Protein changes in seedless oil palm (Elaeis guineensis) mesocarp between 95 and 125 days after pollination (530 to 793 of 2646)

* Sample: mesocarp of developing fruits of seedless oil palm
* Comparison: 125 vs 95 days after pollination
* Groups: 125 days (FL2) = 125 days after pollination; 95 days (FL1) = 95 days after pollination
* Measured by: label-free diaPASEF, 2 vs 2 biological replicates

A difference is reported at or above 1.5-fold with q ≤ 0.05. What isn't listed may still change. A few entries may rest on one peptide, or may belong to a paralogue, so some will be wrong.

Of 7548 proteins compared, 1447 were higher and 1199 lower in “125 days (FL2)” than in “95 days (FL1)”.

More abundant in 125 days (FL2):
Id	Protein	Factor	Same direction in	q
ncbi_105052304	XP_010931377.1 vacuolar-sorting receptor 1	3.2×	2/2	0.006
ncbi_105040089	XP_010914767.1 probable receptor-like protein kinase At5g18500	3.2×	2/2	0.005
ncbi_105034302	XP_010907705.1 heterogeneous nuclear ribonucleoprotein 1 isoform X1	3.2×	2/2	0.009
ncbi_105042301	XP_010917747.1 protein OBERON 1	3.1×	2/2	0.005
ncbi_105059342	XP_010940907.1 hydroxymethylglutaryl-CoA synthase isoform X1	3.1×	2/2	0.01
ncbi_105052262	XP_010931324.1 uncharacterized protein LOC105052262	3.1×	2/2	0.005
ncbi_105045349	XP_010921895.1 glucan endo-1,3-beta-glucosidase	3.1×	2/2	0.001
ncbi_105049218	XP_010927098.1 uncharacterized protein PHLOEM PROTEIN 2-LIKE A4	3.1×	2/2	0.006
ncbi_105047668	XP_010925004.1 transmembrane 9 superfamily member 7	3.1×	2/2	0.002
ncbi_105059573	XP_010941214.1 ribose-phosphate pyrophosphokinase 1	3.1×	2/2	0.002
ncbi_105051050	XP_010929624.1 probable inactive shikimate kinase like 1, chloroplastic	3.1×	2/2	0.002
ncbi_105057418	XP_010938322.2 UDP-glycosyltransferase 91C1	3.1×	2/2	0.0007
ncbi_105040160	XP_010914866.1 2-alkenal reductase (NADP(+)-dependent) isoform X1	3.1×	2/2	0.002
ncbi_105035347	XP_010909197.1 actin	3.1×	2/2	0.004
ncbi_105057144	XP_010937928.1 protein G1-like7	3.1×	2/2	0.009
ncbi_105051323	XP_010929997.1 angio-associated migratory cell protein	3×	2/2	0.03
ncbi_105060641	XP_010942763.1 glycine dehydrogenase (decarboxylating), mitochondrial	3×	2/2	0.002
ncbi_105052516	XP_010931649.1 universal stress protein PHOS34	3×	2/2	0.006
ncbi_105047824	XP_010925218.1 heme oxygenase 1, chloroplastic	3×	2/2	0.002
ncbi_105057999	XP_010939055.1 MFP1 attachment factor 1	3×	2/2	0.01
ncbi_105058399	XP_010939624.1 elongation factor 1-alpha	3×	2/2	0.001
ncbi_105047319	XP_010924499.1 protein ELC-like	3×	2/2	0.003
ncbi_105032167	XP_010904836.1 gibberellin receptor GID1C	3×	2/2	0.002
ncbi_105045744	XP_010922430.1 phytochrome-associated serine/threonine-protein phosphatase	3×	2/2	0.002
ncbi_105058883	XP_010940244.1 uncharacterized protein LOC105058883	3×	2/2	0.0004
ncbi_105036494	XP_010910559.1 long chain acyl-CoA synthetase 4	2.9×	2/2	0.003
ncbi_105061105	XP_010943368.1 cysteine desulfurase, mitochondrial	2.9×	2/2	0.01
ncbi_105039636	XP_010914150.1 NADPH--cytochrome P450 reductase	2.9×	2/2	0.003
ncbi_105053794	XP_010933388.1 threonine dehydratase 1 biosynthetic, chloroplastic	2.9×	2/2	0.004
ncbi_105047677	XP_010925018.1 glycine dehydrogenase (decarboxylating), mitochondrial	2.9×	2/2	0.005
ncbi_105047773	XP_010925148.1 GTP-binding nuclear protein Ran-A1	2.9×	2/2	0.007
ncbi_105059585	XP_010941227.1 mannose-1-phosphate guanylyltransferase 1	2.9×	2/2	0.001
ncbi_105046286	XP_010923141.1 uncharacterized protein LOC105046286	2.9×	2/2	0.004
ncbi_105038079	XP_010912100.1 uncharacterized protein LOC105038079	2.9×	2/2	0.03
ncbi_105042090	XP_029119467.1 aldehyde dehydrogenase family 7 member A1 isoform X1	2.9×	2/2	0.0007
ncbi_105053566	XP_010933081.1 cell division cycle protein 48 homolog	2.9×	2/2	0.0004
ncbi_105052320	XP_010931394.1 26S proteasome regulatory subunit 6B homolog	2.9×	2/2	0.01
ncbi_105054827	XP_029123355.1 acetyl-coenzyme A carboxylase carboxyl transferase subunit alpha, chloroplastic	2.8×	2/2	0.0004
ncbi_105034199	XP_010907555.1 ankycorbin-like	2.8×	2/2	0.003
ncbi_105050350	XP_010928624.1 ATP synthase subunit epsilon, mitochondrial	2.8×	2/2	0.003
ncbi_105057792	XP_010938792.1 elongation factor Tu, mitochondrial	2.8×	2/2	0.03
ncbi_105046356	XP_029120701.1 probable mannose-1-phosphate guanylyltransferase 1 isoform X1	2.8×	2/2	0.003
ncbi_105052969	XP_010932259.1 uncharacterized protein At3g49055	2.8×	2/2	0.004
ncbi_105039053	XP_010913331.1 probable sucrose-phosphate synthase 1 isoform X1	2.8×	2/2	0.004
ncbi_105034855	XP_010908473.1 thymidine kinase a	2.8×	2/2	0.006
ncbi_105049873	XP_010927952.1 probable protein phosphatase 2C 11	2.8×	2/2	0.003
ncbi_105051360	XP_010930052.1 trihelix transcription factor GT-1	2.8×	2/2	0.003
ncbi_105036945	XP_010910963.1 AIG2-like protein D	2.8×	2/2	0.01
ncbi_105047077	XP_010924172.1 sorbitol dehydrogenase isoform X1	2.8×	2/2	0.001
ncbi_105059112	XP_010940629.1 cell division cycle protein 48 homolog	2.8×	2/2	0.002
ncbi_105057652	XP_010938625.1 calmodulin-like protein 3	2.8×	2/2	0.004
ncbi_105033962	XP_010907249.1 glucan endo-1,3-beta-glucosidase	2.8×	2/2	0.001
ncbi_105041666	XP_010916984.1 pentatricopeptide repeat-containing protein At1g15510, chloroplastic isoform X1	2.8×	2/2	0.03
ncbi_105047120	XP_010924233.1 conserved oligomeric Golgi complex subunit 5	2.8×	2/2	0.006
ncbi_105055197	XP_010935251.1 probable acyl-activating enzyme 1, peroxisomal	2.8×	2/2	0.002
ncbi_105048677	XP_010926371.1 leucine-rich repeat extensin-like protein 4	2.8×	2/2	0.002
ncbi_105055443	XP_010935556.1 E3 ubiquitin-protein ligase RING1-like	2.8×	2/2	0.001
ncbi_105045047	XP_010921509.1 universal stress protein PHOS32	2.8×	2/2	0.005
ncbi_105037261	XP_010911251.1 uncharacterized protein LOC105037261	2.8×	2/2	0.001
ncbi_105039723	XP_010914289.1 vacuolar-sorting receptor 6	2.7×	2/2	0.002
ncbi_105053171	XP_010932531.1 dihydropyrimidine dehydrogenase (NADP(+)), chloroplastic	2.7×	2/2	0.0008
ncbi_105045269	XP_010921791.1 lysine-specific demethylase JMJ25 isoform X1	2.7×	2/2	0.003
ncbi_105048157	XP_010925672.1 heme-binding protein 2	2.7×	2/2	0.002
ncbi_105050532	XP_029123119.1 glutamate--glyoxylate aminotransferase 2 isoform X1	2.7×	2/2	0.004
ncbi_105040856	XP_010915893.1 vesicle-fusing ATPase	2.7×	2/2	0.002
ncbi_105046323	XP_010923184.1 7-deoxyloganetic acid glucosyltransferase	2.7×	2/2	0.005
ncbi_105032146	XP_010904811.1 tubulin gamma-2 chain isoform X1	2.7×	2/2	0.004
ncbi_105043229	XP_010919004.2 ras-related protein RABA1f	2.7×	2/2	0.004
ncbi_105054948	XP_010934915.1 zeta-carotene desaturase, chloroplastic/chromoplastic isoform X1	2.7×	2/2	0.02
ncbi_105046915	XP_019706617.1 succinate dehydrogenase subunit 3-2, mitochondrial	2.7×	2/2	0.005
ncbi_105048058	XP_010925548.1 transcription factor MYBS3	2.6×	2/2	0.02
ncbi_105042708	XP_010918305.1 small heat shock protein, chloroplastic	2.6×	2/2	0.0007
ncbi_105060333	XP_010942298.1 chloroplastic import inner membrane translocase subunit HP30-2	2.6×	2/2	0.002
ncbi_105049109	XP_010926970.1 uncharacterized protein LOC105049109	2.6×	2/2	0.002
ncbi_105050486	XP_010928833.1 linoleate 13S-lipoxygenase 2-1, chloroplastic	2.6×	2/2	0.002
ncbi_105058559	XP_010939819.1 polypyrimidine tract-binding protein homolog 1 isoform X1	2.6×	2/2	0.008
ncbi_105048654	XP_010926348.1 uncharacterized protein LOC105048654 isoform X1	2.6×	2/2	0.004
ncbi_105040082	XP_010914756.1 S-adenosylmethionine synthase	2.6×	2/2	0.001
ncbi_105057459	XP_010938375.1 lipoamide acyltransferase component of branched-chain alpha-keto acid dehydrogenase complex, mitochondrial isoform X1	2.6×	2/2	0.002
ncbi_105056640	XP_010937206.1 cystathionine gamma-synthase 1, chloroplastic isoform X1	2.6×	2/2	0.009
ncbi_105058279	XP_019710654.1 LOW QUALITY PROTEIN: flavonol 3-sulfotransferase-like	2.6×	2/2	0.009
ncbi_105048210	XP_010925747.1 uncharacterized protein LOC105048210	2.6×	2/2	0.005
ncbi_105032853	XP_010905734.1 uricase-2 isozyme 2	2.6×	2/2	0.003
ncbi_105056670	XP_019710176.1 disease resistance protein RPM1 isoform X1	2.6×	2/2	0.01
ncbi_105054904	XP_010934838.1 uncharacterized protein LOC105054904	2.6×	2/2	0.03
ncbi_105042135	XP_010917538.1 ABC transporter I family member 11, chloroplastic isoform X1	2.6×	2/2	0.007
ncbi_105059117	XP_029124503.1 ABC transporter F family member 1	2.6×	2/2	0.005
ncbi_105059068	XP_010940531.3 LOW QUALITY PROTEIN: protein TIC 100	2.6×	2/2	0.002

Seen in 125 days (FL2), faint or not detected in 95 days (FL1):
Id	Protein	Replicates detected
ncbi_105053144	XP_010932500.1 uncharacterized protein LOC105053144	2/2
ncbi_105039092	XP_010913394.1 1-aminocyclopropane-1-carboxylate oxidase 3	2/2
ncbi_105060324	XP_010942290.1 uncharacterized protein LOC105060324	2/2
ncbi_105035100	XP_010908815.1 probable 1-deoxy-D-xylulose-5-phosphate synthase, chloroplastic	2/2
ncbi_105049914	XP_019707853.1 proteasome activator subunit 4 isoform X1	2/2
ncbi_105059754	XP_010941482.1 S-adenosylmethionine synthase	2/2
ncbi_105052208	XP_010931247.1 heat shock cognate 70 kDa protein 2	2/2
ncbi_105039976	XP_010914628.1 uncharacterized protein LOC105039976	2/2
ncbi_105048790	XP_010926536.1 putative cysteine-rich receptor-like protein kinase 23	2/2
ncbi_109504815	XP_029116410.1 isoamylase 3, chloroplastic isoform X1	2/2
ncbi_105050657	XP_010929067.1 transcription factor BIM2 isoform X1	2/2
ncbi_105032668	XP_019701950.1 L-type lectin-domain containing receptor kinase IX.1	2/2
ncbi_105043513	XP_010919385.1 uncharacterized protein LOC105043513 isoform X1	2/2
ncbi_105047331	XP_010924521.1 zinc finger protein CONSTANS-LIKE 1	2/2
ncbi_105049926	XP_010928028.1 probable galactinol--sucrose galactosyltransferase 1 isoform X1	2/2
ncbi_105032591	XP_010905373.2 tubulin beta-2 chain	2/2
ncbi_105051168	XP_010929780.1 exocyst complex component EXO70B1-like	2/2
ncbi_105034567	XP_010911328.1 trihelix transcription factor ASIL1	2/2
ncbi_105045839	XP_010922563.1 U-box domain-containing protein 43 isoform X1	2/2
ncbi_105040776	XP_029119105.1 lon protease homolog, mitochondrial isoform X1	2/2
ncbi_105055203	XP_010935259.1 AUGMIN subunit 4 isoform X1	2/2
ncbi_105035081	XP_010909149.1 butyrate--CoA ligase AAE11, peroxisomal	2/2
ncbi_105039492	XP_010913959.1 fimbrin-4	2/2
ncbi_109505668	XP_019704849.2 uncharacterized protein LOC109505668	2/2
ncbi_105045402	XP_010921973.1 gigaxonin	2/2
ncbi_105034743	XP_010908310.1 probable carboxylesterase 15	2/2
ncbi_105051465	XP_010930233.1 2-(3-amino-3-carboxypropyl)histidine synthase subunit 2	2/2
ncbi_105052944	XP_010932231.1 homogentisate geranylgeranyltransferase, chloroplastic	2/2
ncbi_105036305	XP_010910370.1 60S ribosomal protein L32-1	2/2
ncbi_105059771	XP_010941502.1 protein NPG1 isoform X1	2/2
ncbi_105037481	XP_010911439.1 probable xyloglucan endotransglucosylase/hydrolase protein 23	2/2
ncbi_105057468	XP_010938386.1 LOW QUALITY PROTEIN: UDP-glucuronic acid decarboxylase 2	2/2
ncbi_105053205	XP_010932591.1 uncharacterized protein LOC105053205 isoform X1	2/2
ncbi_105045249	XP_010921770.1 cullin-1	2/2
ncbi_105055970	XP_029123667.1 DExH-box ATP-dependent RNA helicase DExH14 isoform X1	2/2
ncbi_105053175	XP_010932540.1 microtubule-associated protein 70-2 isoform X1	2/2
ncbi_105044814	XP_010921136.1 nardilysin-like isoform X1	2/2
ncbi_105033623	XP_010906796.1 probable methyltransferase PMT3	2/2
ncbi_105039621		2/2
ncbi_105057168	XP_010937962.1 N-terminal acetyltransferase B complex auxiliary subunit NAA25 isoform X1	2/2
ncbi_105034344	XP_010907772.1 salutaridinol 7-O-acetyltransferase	2/2
ncbi_105039371	XP_029118645.1 stromal processing peptidase, chloroplastic isoform X1	2/2
ncbi_105051727	XP_010930610.1 protein ACTIVITY OF BC1 COMPLEX KINASE 1, chloroplastic	2/2
ncbi_105049997	XP_029121909.1 cellulose synthase-like protein E6, partial	2/2
ncbi_105058499	XP_010939754.1 casein kinase II subunit alpha-2	2/2
ncbi_105046826	XP_010923865.1 probable ribose-5-phosphate isomerase 2	2/2
ncbi_105051034	XP_010929601.1 serine/threonine-protein kinase PBS1	2/2
ncbi_105060154	XP_010942061.1 hydroxycinnamoyltransferase 1	2/2
ncbi_105058061	XP_010939140.1 flavonol 3-sulfotransferase-like	2/2
ncbi_105042808	XP_010918436.1 probable prolyl 4-hydroxylase 3 isoform X1	2/2
ncbi_105034133	XP_010907484.1 protein STAY-GREEN homolog, chloroplastic	2/2
ncbi_105057316	XP_010938205.1 homocysteine S-methyltransferase 2 isoform X1	2/2
ncbi_105056188	XP_010936601.1 xanthine dehydrogenase	2/2
ncbi_105057845	XP_019710183.1 probable 1-deoxy-D-xylulose-5-phosphate synthase, chloroplastic isoform X1	2/2
ncbi_105044913	XP_010921302.1 expansin-A10	2/2
ncbi_105053359	XP_010932764.1 uncharacterized protein LOC105053359	2/2
ncbi_105038559	XP_010912703.1 putative 12-oxophytodienoate reductase 11 isoform X1	2/2
ncbi_105037080	XP_010911085.2 uncharacterized protein LOC105037080 isoform X1	2/2
ncbi_105039561	XP_010914050.1 5'-nucleotidase domain-containing protein DDB_G0275467 isoform X1	2/2
ncbi_105055637	XP_010935837.1 protein DMR6-LIKE OXYGENASE 2-like	2/2
ncbi_105046617	XP_010923560.1 GDP-Man:Man(3)GlcNAc(2)-PP-Dol alpha-1,2-mannosyltransferase isoform X1	2/2
ncbi_105059337	XP_010940898.1 uncharacterized protein LOC105059337 isoform X1	2/2
ncbi_105050394	XP_010928693.1 apoptosis-inducing factor homolog B	2/2
ncbi_105047751	XP_010925118.1 katanin p60 ATPase-containing subunit A1 isoform X1	2/2
ncbi_105059818	XP_029116278.1 trafficking protein particle complex subunit 8	2/2
ncbi_105051786	XP_010930688.1 protein translocase subunit SECA2, chloroplastic	2/2
ncbi_105038978	XP_010913226.1 aspartyl protease family protein At5g10770	2/2
ncbi_105049020	XP_010926856.1 aspartokinase 2, chloroplastic isoform X1	2/2
ncbi_105044489	XP_010920713.1 uncharacterized protein LOC105044489 isoform X1	2/2
ncbi_105055642	XP_010935846.1 probable anion transporter 4, chloroplastic isoform X1	2/2
ncbi_105037986	XP_010911939.1 histone deacetylase 8	2/2
ncbi_105051382	XP_010930104.1 protein DETOXIFICATION 40 isoform X1	2/2
ncbi_105055979	XP_010936328.1 biotin carboxyl carrier protein of acetyl-CoA carboxylase, chloroplastic	2/2
ncbi_105047236	XP_010924360.1 uncharacterized protein ycf23 isoform X1	2/2
ncbi_105057935	XP_010938960.1 U-box domain-containing protein 4	2/2
ncbi_105056101	XP_010936484.1 histone deacetylase 5 isoform X1	2/2
ncbi_105042554	XP_010918125.1 uncharacterized protein LOC105042554 isoform X1	2/2
ncbi_105049562	XP_010927557.1 thiol protease SEN102	2/2
ncbi_105054942	XP_010934900.1 reticuline oxidase	2/2
ncbi_105033422	XP_010906524.2 pentatricopeptide repeat-containing protein At2g37230	2/2
ncbi_105050201	XP_010928433.1 omega-6 fatty acid desaturase, endoplasmic reticulum isozyme 2	2/2
ncbi_105051995	XP_029122533.1 LOW QUALITY PROTEIN: bZIP transcription factor 12-like	2/2
ncbi_105038419	XP_010912533.1 serine hydroxymethyltransferase 7	2/2
ncbi_105049953	XP_010928066.1 25S rRNA (cytosine-C(5))-methyltransferase nop2	2/2
ncbi_105053055	XP_010932370.1 3-oxoacyl-[acyl-carrier-protein] synthase II, chloroplastic isoform X1	2/2
ncbi_105050023	XP_010928166.1 peroxisome biogenesis protein 5	2/2
ncbi_105048924	XP_010926719.1 conserved oligomeric Golgi complex subunit 2 isoform X1	2/2
ncbi_105053327	XP_010932730.1 probable ubiquitin-conjugating enzyme E2 16	2/2

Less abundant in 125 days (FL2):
Id	Protein	Factor	Same direction in	q
ncbi_105056320	XP_010936784.1 cysteine-rich and transmembrane domain-containing protein B	3.1×	2/2	0.02
ncbi_105051739	XP_010930630.1 probable pectinesterase/pectinesterase inhibitor 51	3.1×	2/2	0.004
ncbi_105041268	XP_010916458.1 reticulon-like protein B2	3.1×	2/2	0.02
ncbi_105046949	XP_010924005.1 multiple organellar RNA editing factor 9, chloroplastic	3.1×	2/2	0.003
ncbi_105045049	XP_010921510.1 universal stress protein A-like protein	3.1×	2/2	0.001
ncbi_105045694	XP_010922363.1 vacuolar protein sorting-associated protein 2 homolog 1	3.1×	2/2	0.05
ncbi_105045747	XP_010922429.1 caffeoylshikimate esterase	3.1×	2/2	0.002
ncbi_105044575	XP_010920813.1 LOW QUALITY PROTEIN: mitochondrial succinate-fumarate transporter 1-like	3.1×	2/2	0.002
ncbi_105040443	XP_010915267.1 receptor-like serine/threonine-protein kinase ALE2 isoform X1	3.1×	2/2	0.01
ncbi_105040244	XP_010914985.1 bifunctional pinoresinol-lariciresinol reductase 2 isoform X1	3×	2/2	0.002
ncbi_105039136	XP_010913455.1 uncharacterized protein LOC105039136	3×	2/2	0.001
ncbi_105035419	XP_010909268.1 sm-like protein LSM2 isoform X1	3×	2/2	0.003
ncbi_105056685	XP_010937281.1 phosphoinositide phosphatase SAC2	3×	2/2	0.002
ncbi_105038599	XP_029118427.1 2-alkenal reductase (NADP(+)-dependent)	3×	2/2	0.0004
ncbi_105049693	XP_010927737.1 uncharacterized protein LOC105049693	3×	2/2	0.005
ncbi_105056402	XP_010936895.1 THO complex subunit 2	3×	2/2	0.005
ncbi_105042906	XP_010918574.1 uncharacterized protein LOC105042906	3×	2/2	0.003
ncbi_105041300	XP_010916509.1 peptidyl-prolyl cis-trans isomerase FKBP17-2, chloroplastic	3×	2/2	0.003
ncbi_105051169	XP_010929781.1 norbelladine 4'-O-methyltransferase	3×	2/2	0.007
ncbi_105057603	XP_010938557.1 aspartyl protease AED3	2.9×	2/2	0.0007
ncbi_105049859	XP_010927934.1 uncharacterized protein LOC105049859 isoform X1	2.9×	2/2	0.002
ncbi_105056988	XP_029123918.1 coatomer subunit zeta-2 isoform X1	2.9×	2/2	0.003
ncbi_105060558	XP_010942627.1 uncharacterized protein LOC105060558	2.9×	2/2	0.007
ncbi_105042443	XP_010917969.1 30S ribosomal protein S20, chloroplastic	2.9×	2/2	0.004
ncbi_105045051	XP_010921549.1 MAPK kinase substrate protein At1g80180	2.9×	2/2	0.003
ncbi_105041086	XP_019704428.1 glucan endo-1,3-beta-glucosidase 3	2.9×	2/2	0.009
ncbi_105038952	XP_010913191.1 fasciclin-like arabinogalactan protein 7	2.9×	2/2	0.001
ncbi_105061429	XP_010943770.1 uncharacterized protein LOC105061429	2.9×	2/2	0.001
ncbi_105043691	XP_010919653.1 expansin-B5	2.9×	2/2	0.001
ncbi_105055447	XP_010935558.1 transcription factor TCP7	2.9×	2/2	0.02
ncbi_105057084	XP_010937841.1 protein transport protein Sec61 subunit beta-like	2.9×	2/2	0.001
ncbi_105060153	XP_010942060.1 putrescine hydroxycinnamoyltransferase 1	2.9×	2/2	0.0005
ncbi_105060601	XP_010942690.1 uncharacterized protein LOC105060601	2.9×	2/2	0.01
ncbi_105039692	XP_010914246.1 40S ribosomal protein S11	2.9×	2/2	0.001
ncbi_105056672	XP_010937268.1 uncharacterized protein LOC105056672	2.9×	2/2	0.006
ncbi_105054238	XP_010934018.1 uncharacterized protein LOC105054238	2.9×	2/2	0.002
ncbi_105044167	XP_010920277.1 ammonium transporter 1 member 2	2.9×	2/2	0.01
ncbi_105048364	XP_010925966.1 RNA-binding KH domain-containing protein RCF3 isoform X1	2.9×	2/2	0.01
ncbi_105052166	XP_010931186.1 putative receptor protein kinase ZmPK1	2.9×	2/2	0.003
ncbi_105034542	XP_010908052.1 uncharacterized protein LOC105034542 isoform X1	2.9×	2/2	0.006
ncbi_105046963	XP_010924018.1 probable NAD(P)H dehydrogenase (quinone) FQR1-like 1 isoform X1	2.9×	2/2	0.007
ncbi_105037015	XP_010911022.1 histone H1	2.9×	2/2	0.001
ncbi_105052312	XP_010931383.1 transcription elongation factor TFIIS	2.8×	2/2	0.03
ncbi_105057625	XP_010938585.1 annexin D3	2.8×	2/2	0.0007
ncbi_105047890	XP_010925313.1 syntaxin-32	2.8×	2/2	0.003
ncbi_105039585	XP_019703602.1 protein transport protein Sec61 subunit gamma	2.8×	2/2	0.003
ncbi_105036793	XP_019703249.1 pectinesterase	2.8×	2/2	0.0007
ncbi_105054409	XP_019709324.1 60S ribosomal protein L8	2.8×	2/2	0.002
ncbi_105058112	XP_010939211.1 L-type lectin-domain containing receptor kinase S.4-like	2.8×	2/2	0.02
ncbi_105034783	XP_010908363.1 uncharacterized protein LOC105034783	2.8×	2/2	0.001
ncbi_105032307	XP_010905019.1 heat shock 70 kDa protein	2.8×	2/2	0.006
ncbi_105053754	XP_010933325.1 26S proteasome non-ATPase regulatory subunit 4 homolog isoform X1	2.8×	2/2	0.001
ncbi_105055159	XP_010935204.1 cytochrome P450 71A1 isoform X1	2.8×	2/2	0.008
ncbi_105045918	XP_019705950.1 probable staphylococcal-like nuclease CAN1 isoform X1	2.8×	2/2	0.01
ncbi_105045140	XP_010921602.1 60S ribosomal protein L19-3	2.8×	2/2	0.001
ncbi_105051839	XP_010930774.1 FT-interacting protein 7	2.8×	2/2	0.002
ncbi_105035730	XP_010909702.1 AT-hook motif nuclear-localized protein 1	2.8×	2/2	0.002
ncbi_105035442	XP_010909300.2 protein RALF-like 33	2.7×	2/2	0.001
ncbi_105059745	XP_010941468.1 golgin subfamily A member 6-like protein 22	2.7×	2/2	0.0004
ncbi_105048529	XP_019703269.1 50S ribosomal protein L31, chloroplastic	2.7×	2/2	0.01
ncbi_105044842	XP_010921175.1 uncharacterized protein LOC105044842 isoform X1	2.7×	2/2	0.01
ncbi_105032940	XP_010905845.1 uncharacterized protein LOC105032940	2.7×	2/2	0.003
ncbi_105041026	XP_010916118.1 DNA-binding protein DDB_G0278111	2.7×	2/2	0.008
ncbi_105057669	XP_010938649.1 hexokinase-3	2.7×	2/2	0.003
ncbi_105055052	XP_010935054.1 translocon-associated protein subunit alpha	2.7×	2/2	0.003
ncbi_105044685	XP_010920978.1 protein IN2-1 homolog B	2.7×	2/2	0.0004
ncbi_105040594	XP_010915489.1 peroxidase P7	2.7×	2/2	0.0004
ncbi_105056627	XP_010937193.1 40S ribosomal protein S2-3	2.7×	2/2	0.006
ncbi_105050845	XP_019707972.1 zinc finger CCCH domain-containing protein 40	2.7×	2/2	0.01
ncbi_105054084	XP_029123085.1 protein HLB1	2.7×	2/2	0.04
ncbi_105059073	XP_010940537.1 uncharacterized protein LOC105059073	2.7×	2/2	0.005
ncbi_105052582	XP_010931737.1 transcription initiation factor TFIID subunit 13	2.7×	2/2	0.009
ncbi_114912642	XP_029119354.1 probable glucan 1,3-beta-glucosidase A	2.7×	2/2	0.005
ncbi_105044292	XP_010920417.1 double-stranded RNA-binding protein 6	2.7×	2/2	0.01
ncbi_105049389	XP_010927314.1 AT-hook motif nuclear-localized protein 10	2.7×	2/2	0.004
ncbi_105051294	XP_010929952.1 vignain isoform X1	2.7×	2/2	0.03
ncbi_105045582	XP_010922230.1 uncharacterized protein LOC105045582 isoform X1	2.7×	2/2	0.004
ncbi_105052394	XP_010931491.1 ABSCISIC ACID-INSENSITIVE 5-like protein 2	2.7×	2/2	0.003
ncbi_105041016	XP_010916100.1 aspartic proteinase oryzasin-1 isoform X1	2.7×	2/2	0.001
ncbi_105044141	XP_010920241.1 calcium-dependent protein kinase 18 isoform X1	2.7×	2/2	0.004
ncbi_105050712	XP_010929132.1 temperature-induced lipocalin-1	2.7×	2/2	0.0009
ncbi_105060451	XP_029116378.1 RNA-binding protein Y14A isoform X1	2.7×	2/2	0.006
ncbi_105052498	XP_010931629.1 uncharacterized protein LOC105052498 isoform X1	2.7×	2/2	0.04
ncbi_105059650	XP_010941332.1 mediator of RNA polymerase II transcription subunit 4	2.7×	2/2	0.005
ncbi_105034183	XP_010907538.1 ferredoxin-A	2.7×	2/2	0.003
ncbi_105059945	XP_010941780.1 sodium/hydrogen exchanger 2 isoform X1	2.7×	2/2	0.006
ncbi_105046043	XP_010922828.1 50S ribosomal protein L17, chloroplastic	2.7×	2/2	0.02
ncbi_105045733	XP_010922405.3 histone H2B	2.7×	2/2	0.005